## capza1a – F-actin-capping protein subunit alpha, Danio rerio

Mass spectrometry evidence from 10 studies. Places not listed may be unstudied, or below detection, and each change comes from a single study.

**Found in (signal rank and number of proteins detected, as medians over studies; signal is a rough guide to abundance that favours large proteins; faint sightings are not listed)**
- endothelial cells	#250 of 2000 (1 study)
- larva	#640 of 3700 (2 studies, 570 to 700)
- PAC2 cells	#920 of 6400 (1 study)
- atrium	#1100 of 5300 (1 study)
- larval trunk	#1100 of 5700 (1 study)
- sperm	#1100 of 4700 (1 study)
- embryo	#670 of 1500 (1 study)
- ventricle	#1200 of 5000 (1 study)
- eye	#1600 of 2700 (1 study)

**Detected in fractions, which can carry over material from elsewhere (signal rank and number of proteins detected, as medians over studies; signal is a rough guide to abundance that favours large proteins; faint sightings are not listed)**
- skeletal muscle, mitochondria	#230 of 1100 (1 study)

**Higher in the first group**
- whole eyes of adult zebrafish; bbs1 knockout vs wild type: 4.7-fold (n=4)